Cholic acid glucuronide

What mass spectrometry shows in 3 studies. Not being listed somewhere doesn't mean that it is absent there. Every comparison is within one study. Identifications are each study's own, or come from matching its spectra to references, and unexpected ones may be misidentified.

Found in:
blood plasma (Homo sapiens)  1 study
urine (Homo sapiens)  1 study
feces (microbial community with Homo sapiens)  1 study